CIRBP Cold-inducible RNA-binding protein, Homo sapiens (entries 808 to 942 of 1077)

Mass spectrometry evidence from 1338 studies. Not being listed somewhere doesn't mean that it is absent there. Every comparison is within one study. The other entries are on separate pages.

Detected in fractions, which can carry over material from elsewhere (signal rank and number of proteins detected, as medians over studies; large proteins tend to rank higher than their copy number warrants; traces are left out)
• OMM2.5 cells, extracellular vesicles: #440 of 1600 (1 study)
• NGP cells, plasma membrane: #810 of 5500 (1 study)
• iPSC-derived astrocytes, culture medium: #650 of 3100 (1 study)
• iPSC-derived cardiac fibroblast matrix, decellularized extracellular matrix: #890 of 5700 (1 study)
• middle frontal gyrus, membranes: #490 of 1700 (1 study)
• HAP1 cells, nucleus: #540 of 2100 (1 study)
• BEAS-2B cells, cytoplasm: #760 of 3800 (1 study)
• retina, lysis buffer extract: #830 of 4400 (1 study)
• HCT116 cells, nucleus: #710 of 3100 (2 studies, 400 to 1000)
• HEK293 cells, mitochondria: #1100 of 7000 (2 studies, 920 to 1200)
• fibroblasts, nucleus (Homo sapiens with Murine respirovirus): #1100 of 6600 (1 study)
• fibroblasts, nucleus: #1100 of 6600 (1 study)
• SW480 cells, culture medium: #990 of 5100 (1 study)
• HEK293T cells, microsomes: #1000 of 5600 (1 study)
• engineered vascular tissue, ECM-enriched extract (guanidine): #1300 of 7800 (1 study)
• KBM-7 cells, chromatin: #860 of 3200 (1 study)
• HCT116 cells, cytoplasm: #870 of 3200 (1 study)
• U2OS cells, microtubule-enriched residue: #820 of 2800 (1 study)
• rhabdomyosarcoma cells, membranes: #900 of 3300 (1 study)
• colorectal cancer cell lines, culture medium: #1000 of 4100 (1 study)
• HBEC34-KT cells, culture medium: #1100 of 5000 (1 study)
• HCT116 cells, membranes: #970 of 3800 (1 study)
• kidney organoids, cellular fraction: #1000 of 4100 (1 study)
• Huh7 cells, nucleus: #1100 of 4200 (1 study)
• engineered vascular tissue, soluble extract: #1500 of 8100 (1 study)
• Kelly cells, plasma membrane: #960 of 3400 (1 study)
• pancreatic ductal adenocarcinoma cells, secretome: #920 of 3100 (1 study)
• ASC52telo cells, extracellular vesicles: #1000 of 3700 (1 study)
• U2OS cells, mitochondrial membranes: #1000 of 3600 (1 study)
• pancreatic cancer cell lines, culture medium: #1100 of 4100 (1 study)
• neuroblastoma xenograft, plasma membrane: #1200 of 4400 (1 study)
• retina, RIPA buffer extract: #1200 of 4600 (1 study)
• hippocampus, RIPA buffer extract: #1200 of 4200 (1 study)
• HEK293F cells, cytoplasm: #1400 of 5700 (1 study)
• PC-3 cells, membranes: #1300 of 4600 (1 study)
• RPE1 cells, chromatin: #1400 of 4600 (1 study)
• foreskin fibroblasts, cytoplasm: #1600 of 5900 (1 study)

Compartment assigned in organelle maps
• nucleus: NCI-H1568 cells, NCI-H1975 cells, NCI-H2009 cells, NCI-H727 cells, HEK293 cells, U2OS cells, THP-1 cells
• high-density nucleosol, including ribosome: HCC827 cells, MCF7 cells, NCI-H322 cells, U251 cells

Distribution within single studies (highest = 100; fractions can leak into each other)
• bone cancer cell lines 100, haematopoietic and lymphoid cancer cell lines 62, prostate cancer cell lines 56, breast cancer cell lines 53, down to pleura cancer cell lines 24
• MCF7 cells 100, HCC1187 cells 81, LCC2 cells 76, HCC1954 cells 62, down to HCC1569 cells 41
• MCF7 cells 100, T47D cells 92, HCC1143 cells 91, CAL-51 cells 73, down to BT-20 cells 47
• cortical neurons 100, neural progenitor cells 64, induced pluripotent stem cells 12
• embryoid bodies 100, foreskin fibroblasts 71, induced pluripotent stem cells 54
• induced pluripotent stem cells 100, RKO cells 60, HT-29 cells 52
• KG-1a cells 100, ME-1 cells 66, SD-1 cells 59, RS4;11 cells 54, down to HL-60 cells 18
• TT cells 100, COR-L24 cells 73, KYSE-270 cells 35, SU.86.86 cells 24
• HEK293T cells 100, SK-N-AS cells 98, Jurkat cells 95, CAL-33 cells 47
• stromal vascular fraction 100, white adipose tissue 86, adipocytes 28
• HCT116 cells 100, RPE1 cells 86, HEK293T cells 75, U2OS cells 44
• HepG2 cells 100, Hep3B cells 83, SNU-182 cells 79, HLF cells 63, down to HuH-1 cells 41
• LPS141 cells 100, SK-MEL-147 cells 91, MCF7 cells 66, K562 cells 65, down to BLM cells 27
• HPAC cells 100, MIA PaCa-2 cells 87, PANC-1 cells 60, AsPC-1 cells 34, down to Panc 10.05 cells 29
• HepG2 cells 100, Hep3B cells 84, SNU-182 cells 79, HLF cells 63, down to HuH-1 cells 42
• GIN28 cells 100, GIN31 cells 68, astrocytes 62, GIN8 cells 45
• GIN28 cells membranes 100, GIN31 cells membranes 65, astrocytes membranes 54, GIN8 cells membranes 34
• pancreatic stellate cells 100, PANC-1 and stellate cell co-culture 26, PANC-1 cells 19
• IGROV1 cells 100, ES-2 cells 76, SK-OV-3 cells 71, A2780 cells 70, down to JHOC-5 cells 22
• fractions of neural stem cells: nucleus 100, whole 51, cytosol 42
• NOMO-1 cells 100, K562 cells 81, MOLM-16 cells 48
• fractions of HEK293T cells: microsomes 100, REEP5-positive ER membrane vesicles 51, whole 49
• fractions of HEK293T cells: microsomes 100, SEC61b-positive ER membrane vesicles 71, whole 44

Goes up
• human 22Rv1 prostate cancer cells vs human RWPE-1 benign prostate epithelial cells; 22Rv1 prostate cancer cells vs benign RWPE-1 cells, both in MEM: 1.5-fold (n=3)
• human A375 melanoma cells; gemcitabine (20 nM, 24 h) vs untreated: 1.7-fold (n=3)
• human A375 melanoma cells; vemurafenib (24 h) vs untreated: 1.7-fold (n=3)
• human A375 melanoma cells; CR-1-31-B (10 nM, 36 h) vs DMSO: 1.7-fold (n=4)
• BRAF-inhibitor-resistant human A375R melanoma cells selected with PLX4032; CR-1-31-B (10 nM, 36 h) vs DMSO: 1.5-fold (n=4)
• human A549 lung carcinoma cells; PRDX6 knockdown vs control siRNA: 1.9-fold (n=3)
• human A549 lung carcinoma cells; PRDX6 knockdown vs control siRNA, both with 4 Gy ionizing radiation: 1.7-fold (n=3)
• chromatin fraction of human BLaER1 cells; 24 h after induction vs uninduced, both DMSO vehicle: 1.6-fold (n=3)
• human BT-549 breast cancer cells vs human MCF-10A breast epithelial cells; BT-549 triple-negative breast cancer cells vs non-tumorigenic MCF-10A cells: 1.8-fold (n=9)
• brain microvessels isolated from post-mortem human cortex; development group (neonates and infants) vs children and adults: 3.1-fold (n=10)
• human cerebral organoids derived from stem cells; day 25 vs day 0 of differentiation: 2.1-fold (n=4)
• human cerebral organoids derived from stem cells; day 43 vs day 0 of differentiation: 1.9-fold (n=4)
• human cerebral organoids derived from stem cells; day 70 vs day 0 of differentiation: 2-fold (n=4)
• human cerebral organoids derived from stem cells; day 120 vs day 0 of differentiation: 1.7-fold (n=4)
• cultured human cells; FBL knockdown vs scrambled control, 48 h: 1.9-fold (n=3)
• cultured human cells; FBL knockdown vs scrambled control, 96 h: 2.1-fold (n=3)
• human neocortex-derived neuroepithelial stem cell cultures; 120 days of differentiation vs undifferentiated stem cells: 2.1-fold (n=2)
• embryoid bodies differentiated from human hi12 iPSCs vs human hi12 induced pluripotent stem cells; embryoid bodies vs iPSCs: 1.8-fold (n=3)
• embryoid bodies differentiated from human H9 embryonic stem cells vs human H9 embryonic stem cells; embryoid body differentiation vs undifferentiated stem cells: 1.3-fold (n=3)
• human GSC456 glioblastoma stem cells; YRDC knockdown vs control knockdown, both in high threonine medium: 1.4-fold (n=4)
• human Flp-In T-REx HEK293 cells inducibly expressing V5-FLAG-tagged GCase or empty vector; E326K GCase overexpression vs empty vector: 1.4-fold (n=2)
• mitoplasts from human HEK293 cells; ATPAF1, ATPAF2 and FMC1 triple knockout vs wild type: 1.6-fold (n=2)
• human HL-60 clone 15 cells; sodium butyrate (0.5 mM, 5 days) vs undifferentiated: 1.7-fold (n=4)
• human HL-60 clone 15 cells; sodium butyrate plus IL-5 (5 days) vs undifferentiated: 1.6-fold (n=4)
• human HMC3 microglial cells; narciclasine (24 h) vs DMSO: 1.5-fold (n=3)
• serum-free conditioned medium of human HTB94 chondrosarcoma cells; ADAM15 siRNA knockdown vs non-targeting control siRNA: 1.6-fold (n=3)
• human Huh7.5 hepatoma cells transduced with lentivirus; dengue virus 2 infection vs mock, in empty-vector control cells: 1.7-fold (n=5)
• human imBMEP-A immortalized bone marrow erythroid progenitor cells; day 7 vs day 0 of differentiation: 1.7-fold (n=8)
• H9 human embryonic stem cells differentiating into induced neurons by NGN2 induction; day 1 vs day 0 of neuronal differentiation: 1.4-fold (n=2)
• H9 human embryonic stem cells differentiating into induced neurons by NGN2 induction; day 2 vs day 0 of neuronal differentiation: 1.6-fold (n=2)
• H9 human embryonic stem cells differentiating into induced neurons by NGN2 induction; day 4 vs day 0 of neuronal differentiation: 2.9-fold (n=2)
• H9 human embryonic stem cells differentiating into induced neurons by NGN2 induction; day 6 vs day 0 of neuronal differentiation: 3.2-fold (n=2); this study has 3 more such comparisons
• human iPSC-derived NGN2-induced glial-free excitatory neurons (igNeurons) differentiated from iPSCs; 9 days of differentiation vs undifferentiated iPSCs: 3.1-fold (n=3)
• human iPSC-derived NGN2-induced glial-free excitatory neurons (igNeurons) differentiated from iPSCs; day 40 neurons vs undifferentiated iPSCs: 1.6-fold (n=3)
• human iPSC-derived cells carrying doxycycline-inducible NGN2, cultured feeder-free; day 7 of neuronal induction vs undifferentiated iPSCs: 2.3-fold (n=3)
• human iPSC-derived cells carrying doxycycline-inducible NGN2, cultured feeder-free; day 14 of neuronal induction vs undifferentiated iPSCs: 1.7-fold (n=3)
• human KOLF2.1J iPSCs differentiated into neurons in culture; day 3 of neuronal differentiation vs undifferentiated iPSCs: 1.8-fold (n=5)
• human KOLF2.1J iPSCs differentiated into neurons in culture; day 7 of neuronal differentiation vs undifferentiated iPSCs: 3-fold (n=5)
• human KOLF2.1J iPSCs differentiated into neurons in culture; day 21 of neuronal differentiation vs undifferentiated iPSCs: 2.5-fold (n=5)
• human KOLF2.1J iPSCs differentiated into neurons in culture; day 28 of neuronal differentiation vs undifferentiated iPSCs: 2.7-fold (n=5)
• human NGN3-inducible iPSC-derived neurons (NGN3m line) differentiated in culture; day 3 vs day 0 of doxycycline-induced NGN3 differentiation: 1.8-fold (n=3)
• human NGN3-inducible iPSC-derived neurons (NGN3m line) differentiated in culture; day 5 vs day 0 of doxycycline-induced NGN3 differentiation: 2.6-fold (n=3)
• human Ff-I01 iPSCs differentiated into hepatocyte-like cells in 2D culture; day 7 of differentiation vs day 0 iPSCs: 1.7-fold (n=3)
• human Ff-I01 iPSCs differentiated into hepatocyte-like cells in 2D culture; day 9 of differentiation vs day 0 iPSCs: 1.7-fold (n=3)
• human Ff-I01 iPSCs differentiated into hepatocyte-like cells in 2D culture; day 11 of differentiation vs day 0 iPSCs: 1.6-fold (n=3)
• human Ff-I01 iPSCs differentiated into hepatocyte-like cells in 2D culture; day 13 of differentiation vs day 0 iPSCs: 1.6-fold (n=3)
• human jejunal enteroids derived from adult stem cells; apical-out suspension culture vs Matrigel culture, both in differentiation medium for 6 days: 1.6-fold (n=4)
• immortalized human KM155C25 skeletal muscle satellite cells; differentiation day 2 (48 h) vs proliferating myoblasts (day -1): 1.6-fold (n=3)
• immortalized human KM155C25 skeletal muscle satellite cells; differentiation day 3 (72 h) vs proliferating myoblasts (day -1): 1.9-fold (n=3)
• immortalized human KM155C25 skeletal muscle satellite cells; differentiation day 4 (96 h) vs proliferating myoblasts (day -1): 1.9-fold (n=3)
• liver tissue from patients with hepatocellular carcinoma; hepatocellular carcinoma tumor vs adjacent non-tumor tissue: 1.9-fold (n=124)
• fresh-frozen tumour tissue from patients with liver or bile duct cancers; hepatocellular carcinoma vs intrahepatic cholangiocarcinoma on normal liver: 2.2-fold (n=6)
• formalin-fixed paraffin-embedded liver tissue from patients with hepatocellular carcinoma; lymphocyte-rich hepatocellular carcinoma vs adjacent normal tissue: 1.8-fold (n=13)
• human LNCaP prostate cancer cells vs human RWPE-1 benign prostate epithelial cells; LNCaP prostate cancer cells vs benign RWPE-1 cells, both in MEM: 2.9-fold (n=3)
• human LUHMES cells differentiated towards neurons in culture; day 15 of differentiation vs day 0, wild type: 3.5-fold (n=3)
• human MCF-7 breast cancer cells FACS-sorted from 3D spheroids; co-culture with neural progenitor cells vs spheroids alone: 1.4-fold (n=4)
• human MCF7 breast cancer cells; STARD7 shRNA knockdown vs control shRNA: 2.1-fold (n=3)
• human MDA-MB-231 breast cancer cells vs human MCF-10A breast epithelial cells; MDA-MB-231 triple-negative breast cancer cells vs non-tumorigenic MCF-10A cells: 1.7-fold (n=9)
• human MDA-MB-231 breast cancer cells; wild-type CXCR4 overexpression vs control: 2.3-fold (n=3)
• WHO grade I meningioma tumour tissue from patients; formalin-fixed paraffin-embedded vs fresh frozen preservation: 3-fold (n=8)
• human iPSC-derived patterned motor neurons; differentiation time point 10 vs time point 1: 2.9-fold (n=2)
• primary human myotubes differentiated in culture from skeletal muscle myoblasts in serum-free medium; day 10 vs day 1 of differentiation, without IGF1: 1.5-fold (n=4)
• primary human myotubes differentiated in culture from skeletal muscle myoblasts in serum-free medium; day 10 vs day 1 of differentiation, with IGF1: 1.7-fold (n=4)
• chromatin-enriched fraction of human H9 naive pluripotent stem cells; DNMT3L knockout vs wild type: 1.7-fold (n=3)
• neural progenitor cells differentiated from human induced pluripotent stem cells vs human induced pluripotent stem cells; neural progenitor cells vs pluripotent stem cells: 5.6-fold (n=6)
• iPSC-derived neural stem cells from human donors; 3D neurosphere culture vs 2D monolayer culture: 1.4-fold (n=5)
• 3D neural stem cell spheroids derived from human SBAD2 iPSCs by neural induction vs human SBAD2 induced pluripotent stem cells; day 21 neural stem cells vs day 0 iPSCs: 3.8-fold (n=5)
• human PC3 prostate cancer cells vs human RWPE-1 benign prostate epithelial cells; PC3 prostate cancer cells vs benign RWPE-1 cells, both in MEM: 1.5-fold (n=3)
• human ReNcell neural stem cells differentiated into neurons; day 8 vs day 0 of neuronal induction, 2D culture: 1.4-fold (n=2)
• human SH-SY5Y neuroblastoma cells; retinoic acid (7 days) vs vehicle: 2-fold (n=3)
• human SH-SY5Y neuroblastoma cells; differentiated vs undifferentiated, wild type: 1.5-fold (n=3)
• human SH-SY5Y neuroblastoma cells; retinoic acid in 3% FBS for 6 days vs undifferentiated: 1.5-fold (n=3)
• formalin-fixed paraffin-embedded soft tissue sarcoma tumours from patients; synovial sarcoma vs undifferentiated pleomorphic sarcoma: 2.6-fold (n=8)